## ANG Angiogenin in Homo sapiens

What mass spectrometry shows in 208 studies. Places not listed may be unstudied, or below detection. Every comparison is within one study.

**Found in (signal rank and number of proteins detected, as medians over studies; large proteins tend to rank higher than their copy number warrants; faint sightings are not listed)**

* inner annulus fibrosus: rank 32 of 970 (1 study)
* nucleus pulposus: rank 31 of 830 (1 study)
* NP/inner annulus fibrosus: rank 34 of 990 (1 study)
* cartilage: rank 28 of 620 (1 study)
* outer annulus fibrosus: rank 44 of 1500 (1 study)
* articular cartilage deep zone: rank 22 of 99 (1 study)
* intervertebral disc: rank 62 of 750 (2 studies, 33 to 90)
* aortic valve: rank 180 of 3800 (1 study)
* articular cartilage: rank 73 of 630 (3 studies, 30 to 89)
* articular cartilage middle zone: rank 32 of 110 (1 study)
* carotid atherosclerotic plaque: rank 300 of 4400 (1 study)
* thoracic aorta: rank 430 of 6800 (1 study)
* aqueous humor: rank 150 of 740 (6 studies, 100 to 160)
* tear fluid: rank 290 of 2400 (7 studies, 28 to 1100)
* meninges: rank 480 of 3100 (1 study)
* follicular fluid: rank 280 of 980 (1 study)
* ocular surface: rank 410 of 1600 (1 study)
* bile: rank 470 of 2000 (2 studies, 410 to 530)
* surgical drain fluid: rank 430 of 1700 (1 study)
* semen: rank 370 of 1300 (2 studies, 180 to 560)
* bronchoalveolar lavage fluid: rank 410 of 1400 (2 studies, 240 to 580)
* femoral artery: rank 650 of 3600 (1 study)
* blood serum: rank 240 of 450 (6 studies, 120 to 320)
* blood plasma: rank 280 of 560 (17 studies, middle half 260 to 340)
* skeletal muscle interstitial fluid: rank 230 of 380 (1 study)
* cerebrospinal fluid: rank 380 of 960 (16 studies, middle half 330 to 480)
* dental plaque (microbial community with Homo sapiens): rank 610 of 2500 (1 study)
* sputum: rank 560 of 1800 (3 studies, 370 to 940)
* pancreatic tumor: rank 1200 of 7600 (3 studies, 970 to 1900)
* vitreous humor: rank 320 of 560 (3 studies, 260 to 330)
* tear fluid and conjunctival cells: rank 460 of 1100 (1 study)
* ovary: rank 680 of 2300 (1 study)
* intervertebral disc (Homo sapiens with Mycobacterium tuberculosis): rank 540 of 1400 (1 study)
* seminal plasma: rank 420 of 780 (1 study)
* coronary artery: rank 450 of 880 (1 study)
* cartilage chondrocytes: rank 850 of 3100 (1 study)
* left atrium: rank 1100 of 5300 (1 study)
* muscle-tendon tissue: rank 870 of 3000 (1 study)
* saliva: rank 550 of 1200 (1 study)
* drain fluid: rank 670 of 1500 (1 study)
* heart: rank 1200 of 4300 (2 studies, 1000 to 1300)
* infrarenal aorta: rank 870 of 2300 (1 study)
* sonicate fluid: rank 950 of 2700 (1 study)
* anterior lens capsule: rank 1400 of 5500 (1 study)
* mural thrombus: rank 790 of 1700 (1 study)
* glomerulus: rank 820 of 1900 (1 study)
* left atrial appendage: rank 900 of 2200 (1 study)
* right atrium: rank 1500 of 5200 (2 studies, 1300 to 1700)
* tumor interstitial fluid: rank 1000 of 2200 (1 study)
* amniotic fluid: rank 900 of 1700 (2 studies, 700 to 1100)
* urine: rank 1100 of 2200 (3 studies, 690 to 1300)
* kidney: rank 1200 of 2500 (3 studies, 1100 to 3100)
* pancreatic stroma: rank 1800 of 5300 (1 study)
* soleus muscle: rank 1900 of 5800 (1 study)
* adrenal gland: rank 2100 of 6300 (1 study)
* melanoma: rank 2100 of 6100 (2 studies, 1000 to 3100)
* visceral adipose tissue: rank 1200 of 2000 (2 studies, 1100 to 1400)
* skull: rank 1900 of 4200 (2 studies, 950 to 2800)
* lung: rank 2200 of 5800 (5 studies, 1000 to 2700)
* skin: rank 1800 of 3600 (6 studies, 860 to 2100)
* pancreatic neuroendocrine neoplasm: rank 2500 of 7000 (1 study)
* colon: rank 2200 of 5600 (2 studies, 2000 to 2500)
* right atrial appendage: rank 1900 of 3900 (1 study)
* stratum corneum: rank 1800 of 3500 (1 study)
* prostate: rank 1600 of 2500 (1 study)
* anus: rank 1700 of 2600 (1 study)
* liver metastasis: rank 2800 of 7000 (1 study)
* jejunal mucosa: rank 2700 of 6400 (1 study)
* adrenal medulla: rank 1700 of 2400 (1 study)
* kidney cortex: rank 2700 of 6200 (1 study)
* liver: rank 2400 of 5000 (10 studies, middle half 2100 to 3400)
* breast: rank 2700 of 5900 (3 studies, 1200 to 2900)
* prostate tumor orthograft (Homo sapiens with Mus musculus): rank 1900 of 3000 (1 study)
* colon mucosa: rank 2500 of 4900 (1 study)
* lung tumor: rank 2800 of 5900 (2 studies, 2700 to 2900)
* rectal cancer: rank 2300 of 4000 (1 study)
* hepatocyte spheroids: rank 2200 of 3700 (1 study)
* subcutaneous adipose tissue: rank 2300 of 3600 (2 studies, 1100 to 3500)
* kidney tubules: rank 2700 of 5000 (1 study)
* pleura: rank 2800 of 5500 (1 study)
* interventricular septum: rank 3000 of 5400 (1 study)
* kidney tubulointerstitium: rank 3300 of 6800 (1 study)
* urinary bladder: rank 2800 of 4600 (1 study)
* synovial membrane: rank 3400 of 7000 (1 study)
* oral squamous cell carcinoma: rank 2800 of 4600 (1 study)
* myocardium: rank 3200 of 6000 (1 study)
* thyroid gland: rank 2600 of 4000 (1 study)
* left ventricle: rank 3200 of 5600 (4 studies, 2000 to 3700)
* metastatic pancreatic ductal adenocarcinoma tumor: rank 3500 of 7000 (1 study)
* liver spheroids: rank 3300 of 5900 (1 study)
* articular chondrocytes: rank 3800 of 7200 (1 study)
* exocrine pancreas parenchyma: rank 3400 of 5900 (1 study)
* colorectal tumor: rank 4500 of 10000 (1 study)
* ovarian tumor: rank 4100 of 7300 (3 studies, 3800 to 5100)
* colon organoids: rank 4200 of 6800 (1 study)
* esophagus: rank 4000 of 6000 (1 study)
* head and neck squamous cell carcinoma tumor: rank 5200 of 9200 (1 study)
* sperm: rank 4500 of 6800 (2 studies, 3500 to 5500)

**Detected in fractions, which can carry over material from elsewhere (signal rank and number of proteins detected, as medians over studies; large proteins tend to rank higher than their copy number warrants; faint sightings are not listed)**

* articular cartilage explants, culture medium: rank 17 of 460 (1 study)
* aorta, heparin cation exchange peak: rank 53 of 1900 (1 study)
* osteochondral explant culture medium, culture medium: rank 40 of 450 (1 study)
* colorectal cancer organoids, culture medium: rank 190 of 3700 (1 study)
* blood plasma, depleted of abundant proteins: rank 200 of 2200 (7 studies, 95 to 660)
* HepaRG cells, culture medium: rank 72 of 260 (1 study)
* aorta, anion exchange late peak: rank 250 of 1700 (1 study)
* HepG2 cells, culture medium: rank 210 of 1100 (1 study)
* SW480 cells, culture medium: rank 460 of 5100 (1 study)
* iPSC-derived cardiomyocytes, culture medium: rank 260 of 1500 (1 study)
* aqueous humor, depleted of abundant proteins: rank 160 of 530 (1 study)
* Caco-2 cells, culture medium: rank 330 of 2100 (2 studies, 220 to 430)
* HT-29 cells, culture medium: rank 420 of 2200 (1 study)
* HCT116 cells, culture medium: rank 440 of 2400 (1 study)
* aorta, whole extract: rank 320 of 1200 (1 study)
* ASC52telo cells, extracellular vesicles: rank 560 of 3700 (1 study)
* skin, amyloid fibril extract: rank 400 of 1900 (1 study)
* COLO 205 cells, culture medium: rank 600 of 2200 (1 study)
* LS1034 cells, culture medium: rank 970 of 5700 (1 study)
* LoVo cells, culture medium: rank 610 of 2100 (1 study)

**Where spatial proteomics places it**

* nucleus: NCI-H1975 cells, NCI-H727 cells

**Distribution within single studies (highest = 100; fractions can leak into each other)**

* articular cartilage deep zone 100, articular cartilage middle zone 43, articular cartilage superficial zone 12
* skull 100, vertebra 46, pelvis 39

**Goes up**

* albumin-depleted amniotic fluid from pregnant women; about 31-33 weeks vs about 20 weeks of gestation: 1.7× (n=7)
* blood plasma proteins enriched on silica beads from COVID-19 patients; acute-phase COVID-19 vs recovery phase: 2.6× (n=16)
* Top14 abundant-protein-depleted blood plasma from adult humans; COVID-19 pneumonia vs healthy donors: 2× (n=10)
* serum of patients undergoing elective major surgery; end of surgery vs before surgery: 2.3× (n=20)
* secreted proteins in conditioned medium of cultured human cells; STM METTL3 inhibitor vs DMSO: 1.5× (n=4)
* microdissected parenchymal regions of pancreas from pancreatic ductal adenocarcinoma patients; neoplastic parenchyma vs histologically healthy acinar parenchyma: 2.9× (n=9)
* formalin-fixed paraffin-embedded endomyocardial biopsies from human heart; ATTR amyloidosis vs AL amyloidosis: 2× (n=28)
* conditioned medium of human pancreatic stellate cells; crenolanib vs PDGFB: 2.3× (n=3)
* in vitro differentiated human SGBS adipocytes; 10 µM TBBPA vs DMSO (8 days): 2.7× (n=4)
* urine of people in living kidney transplantation; recipients 4 weeks after transplantation vs donors before transplantation: 1.7× (n=23)
* tissue-engineered human veins; reconditioning with whole blood vs decellularized: 2.4× (n=15)

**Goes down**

* human A549 lung adenocarcinoma cells; bleomycin (60 ug/mL, 72 h) vs DMSO control: quantified only in DMSO control (n=5)
* adrenal gland tissue from children; adrenocortical tumour vs normal adrenal tissue: 1.7× (n=32)
* colorectal adenocarcinoma tissue of colorectal cancer patients vs colonic mucosa of colorectal cancer patients; colorectal adenocarcinoma vs matched benign colonic mucosa: 1.6× (n=15)
* serum-free conditioned medium of human HBEC3-KT bronchial epithelial cells; EGFR L858R vs GFP, both with wild-type p53: 1.5× (n=3)
* culture medium of differentiated human HepaRG cells; 5 µM tebufenpyrad (24 h) vs DMSO solvent control: 4.5× (n=3)
* culture medium of differentiated human HepaRG cells; 10 µM tebufenpyrad (24 h) vs DMSO solvent control: 8.8× (n=3)
* culture medium of differentiated human HepaRG cells; 10 µM tebufenpyrad vs DMSO solvent control, 24 h: 4.8× (n=3)
* serum-free culture medium of human MDA-MB-231 breast cancer cells; palbociclib (7 days) vs DMSO: 1.7× (n=3)
* human induced pluripotent stem cell-derived retinal pigment epithelium monolayers; 12 h after enzymatic dissociation vs undissociated monolayer: 1.6× (n=3)
* human induced pluripotent stem cell-derived retinal pigment epithelium monolayers; 48 h after enzymatic dissociation vs undissociated monolayer: 1.7× (n=3)
* postoperative abdominal drain fluid from patients after pancreatic surgery; postoperative leakage vs no leakage, day 1 after surgery: 1.6× (n=14)

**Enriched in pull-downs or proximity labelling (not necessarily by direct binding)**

* human cerebrospinal fluid peptides in the flow-through of mixed-mode anion exchange glycopeptide enrichment; nanoparticle set A enrichment vs no nanoparticles: 16× (n=2)

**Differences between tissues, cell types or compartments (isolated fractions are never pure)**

* guanidine-HCl extracts of thoracic aortic aneurysm tissue from patients; anion exchange late peak vs protein extract: 5.7× lower (n=3)
* human heart tissue biopsies from patients undergoing mitral valve surgery; left atrium vs left ventricle: 2.8× higher (n=3)
* Homo sapiens; skull vs pelvis: 2.4× higher (n=15)
* Homo sapiens; skull vs vertebra: 2× higher (n=15)
* Homo sapiens; subacromial bursa vs supraspinatus tendon: 3.2× lower (n=7)